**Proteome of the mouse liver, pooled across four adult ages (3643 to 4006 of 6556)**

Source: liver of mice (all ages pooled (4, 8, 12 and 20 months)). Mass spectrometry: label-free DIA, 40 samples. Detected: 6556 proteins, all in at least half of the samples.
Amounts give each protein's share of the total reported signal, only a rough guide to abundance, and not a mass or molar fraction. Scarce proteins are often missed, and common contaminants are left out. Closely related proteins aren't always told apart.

  Ube2z	11 ppm
  Tomm34	11 ppm
  Atp6v1h	11 ppm
  Sipa1	11 ppm
  Thyn1	11 ppm
  Cd302	11 ppm
  Grsf1	11 ppm
  Fam98a	11 ppm
  Rbm12	11 ppm
  Foxo1	11 ppm
  Skic8	11 ppm
  Cox16	11 ppm
  Gtpbp1	11 ppm
  Fkbp5	11 ppm
  Drg2	11 ppm
  Nelfe	11 ppm
  Med10	11 ppm
  Exosc10	11 ppm
  Ccdc6	11 ppm
  Tmem179b	11 ppm
  Rprd1b	11 ppm
  Gigyf1	11 ppm
  Tbc1d22a	11 ppm
  Nsun2	11 ppm
  Serhl	11 ppm
  Cul5	11 ppm
  Cmtr1	11 ppm
  Macf1	11 ppm
  Dtd2	11 ppm
  Usp6nl	11 ppm
  Col6a3	11 ppm
  Pag1	11 ppm
  Selenop	11 ppm
  Cdc26	11 ppm
  Taf7	11 ppm
  Dnajc12	11 ppm
  Isyna1	11 ppm
  Pgk2	11 ppm
  Gnaq	11 ppm
  Pigs	11 ppm
  Tmx4	11 ppm
  Pkn2	11 ppm
  Lrrc20	11 ppm
  Smu1	11 ppm
  Map4k5	11 ppm
  Specc1l	11 ppm
  Raet1e	11 ppm
  Ppp2r5a	11 ppm
  Ykt6	11 ppm
  Capn1	11 ppm
  Esam	11 ppm
  Hspa14	11 ppm
  Max	11 ppm
  Arhgdib	11 ppm
  Sdsl	11 ppm
  R3hdm1	10 ppm
  Sel1l	10 ppm
  Maco1	10 ppm
  Phf3	10 ppm
  Creb3l3	10 ppm
  Rbm4b	10 ppm
  Bloc1s1	10 ppm
  Znf787	10 ppm
  Emc4	10 ppm
  Usp39	10 ppm
  Cgref1	10 ppm
  Smarcc2	10 ppm
  Rps6kb2	10 ppm
  Cc2d1a	10 ppm
  Ddx42	10 ppm
  Mrps27	10 ppm
  Dguok	10 ppm
  Sec24b	10 ppm
  Lrba	10 ppm
  Ptpn6	10 ppm
  Wrnip1	10 ppm
  Nae1	10 ppm
  Pet117	10 ppm
  Amdhd2	10 ppm
  Mrpl46	10 ppm
  Nipbl	10 ppm
  Mov10	10 ppm
  Kif13a	10 ppm
  Mustn1	10 ppm
  Tango2	10 ppm
  Anks4b	10 ppm
  Borcs6	10 ppm
  Slc4a4	10 ppm
  Rprd2	10 ppm
  Kank3	10 ppm
  Med4	10 ppm
  Tex264	10 ppm
  Mpp1	10 ppm
  Uqcc3	10 ppm
  Agfg2	10 ppm
  Stab1	10 ppm
  Mrpl10	10 ppm
  Sumf2	10 ppm
  Pom121	10 ppm
  Cd63	10 ppm
  Casp8	10 ppm
  Ythdf2	10 ppm
  Dap3	10 ppm
  Nmt2	10 ppm
  Ero1b	10 ppm
  Znf281	10 ppm
  Mrps26	10 ppm
  Atg16l1	10 ppm
  Prpsap2	10 ppm
  Ube4a	10 ppm
  0610040J01Rik	10 ppm
  Ppp2r2a	9.9 ppm
  Trip10	9.9 ppm
  Klkb1	9.9 ppm
  Pja2	9.9 ppm
  Tradd	9.9 ppm
  Adnp	9.9 ppm
  Mical3	9.9 ppm
  Sh3bp2	9.9 ppm
  Fbxo22	9.9 ppm
  Myadm	9.9 ppm
  Qrich1	9.9 ppm
  Hmg20a	9.9 ppm
  Oxnad1	9.9 ppm
  Tap1	9.9 ppm
  Gal3st4	9.9 ppm
  Gpatch8	9.9 ppm
  Ube2j1	9.8 ppm
  Efnb1	9.8 ppm
  Ncbp3	9.8 ppm
  Nup93	9.8 ppm
  Yars2	9.8 ppm
  Dhx38	9.8 ppm
  Mrpl2	9.8 ppm
  Prrc2b	9.8 ppm
  Ndufaf8	9.8 ppm
  Upp2	9.8 ppm
  Atf7ip	9.8 ppm
  Ctbp1	9.8 ppm
  Dnmt1	9.7 ppm
  Oxa1l	9.7 ppm
  Abcd2	9.7 ppm
  Ero1a	9.7 ppm
  Lmf2	9.7 ppm
  Plcl2	9.7 ppm
  Ehbp1	9.7 ppm
  Flot2	9.7 ppm
  Pten	9.7 ppm
  Gpx3	9.7 ppm
  Atxn7l3b	9.7 ppm
  Foxk1	9.7 ppm
  Ascc3	9.7 ppm
  Ctnnbl1	9.6 ppm
  Map2	9.6 ppm
  Secisbp2l	9.6 ppm
  Evi5	9.6 ppm
  Pld3	9.6 ppm
  Lipe	9.6 ppm
  Tubb4a	9.6 ppm
  Arhgef2	9.6 ppm
  Ccdc22	9.6 ppm
  Paf1	9.6 ppm
  Fdft1	9.6 ppm
  Zfr	9.6 ppm
  Stk25	9.6 ppm
  Parp10	9.6 ppm
  Mrpl4	9.6 ppm
  Med8	9.5 ppm
  Cwc25	9.5 ppm
  Rab4a	9.5 ppm
  Rnf214	9.5 ppm
  Fhod1	9.5 ppm
  Eif2b1	9.5 ppm
  Inppl1	9.5 ppm
  Hint3	9.5 ppm
  Stab2	9.5 ppm
  Scyl1	9.5 ppm
  Mrps14	9.4 ppm
  Prkaca	9.4 ppm
  Cc2d1b	9.4 ppm
  Cpeb2	9.4 ppm
  Rock1	9.4 ppm
  Tubal3	9.4 ppm
  Srek1	9.4 ppm
  Etnk2	9.4 ppm
  Rabgef1	9.4 ppm
  Tp53bp2	9.4 ppm
  Timmdc1	9.4 ppm
  Agrn	9.3 ppm
  Stat2	9.3 ppm
  Twsg1	9.3 ppm
  Galns	9.3 ppm
  Fam120c	9.3 ppm
  Git2	9.3 ppm
  Tarbp2	9.3 ppm
  Cyp2b13	9.3 ppm
  Crtc1	9.3 ppm
  Slc39a4	9.3 ppm
  Ahr	9.3 ppm
  Cd34	9.3 ppm
  Nub1	9.3 ppm
  Prpf31	9.3 ppm
  Trappc5	9.3 ppm
  Chchd6	9.3 ppm
  Spint2	9.3 ppm
  Adpgk	9.3 ppm
  Rrp9	9.3 ppm
  Pex11b	9.3 ppm
  Dpf2	9.3 ppm
  Igkv3-7	9.3 ppm
  Rex1bd	9.2 ppm
  Ptgs1	9.2 ppm
  Uap1	9.2 ppm
  Bcs1l	9.2 ppm
  Ddx23	9.2 ppm
  Ephb6	9.2 ppm
  Zfpl1	9.2 ppm
  Mapk9	9.2 ppm
  Ggct	9.2 ppm
  Ppp1r21	9.2 ppm
  Flii	9.2 ppm
  Serpina6	9.1 ppm
  Dtnb	9.1 ppm
  Eif2b2	9.1 ppm
  Clasp1	9.1 ppm
  Tjp3	9.1 ppm
  Lbh	9.1 ppm
  Bhmt2	9.1 ppm
  Kidins220	9.1 ppm
  Mrps25	9.1 ppm
  Tigar	9.1 ppm
  Fn3krp	9.1 ppm
  Map2k3	9.1 ppm
  Nedd1	9.1 ppm
  Kpna2	9.1 ppm
  Vamp4	9.1 ppm
  Trim14	9.1 ppm
  Rsrc1	9.1 ppm
  Rasal2	9 ppm
  Afg3l1	9 ppm
  Mrpl23	9 ppm
  Uqcc4	9 ppm
  Dbn1	9 ppm
  Marchf5	9 ppm
  Prmt1	9 ppm
  Patl1	9 ppm
  Epn2	9 ppm
  Eml6	9 ppm
  Eml1	9 ppm
  Shb	9 ppm
  Zhx2	8.9 ppm
  Taf9	8.9 ppm
  Dctn6	8.9 ppm
  Tbc1d15	8.9 ppm
  Mrps18a	8.9 ppm
  Abi3	8.9 ppm
  Gcc2	8.9 ppm
  Rin3	8.9 ppm
  Ankfy1	8.9 ppm
  Flot1	8.9 ppm
  Ccdc167	8.9 ppm
  Acmsd	8.9 ppm
  Hook2	8.8 ppm
  Ctdp1	8.8 ppm
  Adprs	8.8 ppm
  Dmap1	8.8 ppm
  Fmo2	8.8 ppm
  Adgrf5	8.8 ppm
  Saa4	8.8 ppm
  Pgghg	8.8 ppm
  Lysmd3	8.8 ppm
  Fgd6	8.8 ppm
  Pik3c2a	8.8 ppm
  Pou2f1	8.8 ppm
  Mfn1	8.8 ppm
  Cyp2c66	8.8 ppm
  Lancl1	8.7 ppm
  Dst	8.7 ppm
  Crtc2	8.7 ppm
  Dip2c	8.7 ppm
  Stom	8.7 ppm
  Dusp23	8.7 ppm
  Slc25a31	8.7 ppm
  Taf10	8.7 ppm
  Ttc32	8.7 ppm
  Ncoa2	8.7 ppm
  Gpr182	8.7 ppm
  Polr2c	8.6 ppm
  Med22	8.6 ppm
  Crybg3	8.6 ppm
  Pbdc1	8.6 ppm
  Hectd3	8.6 ppm
  Abcb10	8.6 ppm
  Plvap	8.6 ppm
  Dda1	8.6 ppm
  Ube2g1	8.6 ppm
  Cul3	8.6 ppm
  Crybg1	8.6 ppm
  Krcc1	8.6 ppm
  Ago2	8.6 ppm
  Ppt2	8.6 ppm
  Pex26	8.6 ppm
  Uap1l1	8.5 ppm
  Acsl4	8.5 ppm
  Las1l	8.5 ppm
  Upf2	8.5 ppm
  Mcat	8.5 ppm
  Eif4enif1	8.5 ppm
  Snf8	8.5 ppm
  Prnp	8.5 ppm
  Slc25a23	8.5 ppm
  Nars2	8.5 ppm
  Stard13	8.5 ppm
  Ptgr1	8.5 ppm
  Nat8f5	8.5 ppm
  Zc3h13	8.5 ppm
  Ube2v1	8.5 ppm
  Pitpnc1	8.5 ppm
  Dpp9	8.5 ppm
  Myh10	8.5 ppm
  Slc16a10	8.5 ppm
  Phf8	8.5 ppm
  Parp12	8.4 ppm
  Mfn2	8.4 ppm
  Smarce1	8.4 ppm
  Mkrn1	8.4 ppm
  Ppp2r5d	8.4 ppm
  Pabir1	8.4 ppm
  Pigk	8.4 ppm
  Sae1	8.4 ppm
  Atp6v1c1	8.4 ppm
  Acox3	8.4 ppm
  Thbs1	8.4 ppm
  Mrpl38	8.4 ppm
  Apol9a	8.4 ppm
  R3hcc1	8.4 ppm
  Phkg2	8.4 ppm
  Rbis	8.4 ppm
  Smg6	8.4 ppm
  Med21	8.3 ppm
  Map3k5	8.3 ppm
  Abhd16a	8.3 ppm
  Fhl1	8.3 ppm
  Fmo4	8.3 ppm
  Nt5c3a	8.3 ppm
  Agt	8.3 ppm
  Exosc6	8.3 ppm
  Mme	8.3 ppm
  Cyp2t4	8.2 ppm
  Ciao2b	8.2 ppm
  Pex6	8.2 ppm
  Irf9	8.2 ppm
  Pdzd8	8.2 ppm
  Cnst	8.2 ppm
  Eif2b3	8.2 ppm
  Zfyve1	8.2 ppm
  Pygm	8.2 ppm
  Pecam1	8.2 ppm
  Sntb2	8.2 ppm
  Steap3	8.2 ppm
  Comtd1	8.1 ppm
  Ramp2	8.1 ppm
  Rmnd1	8.1 ppm
  Ndel1	8.1 ppm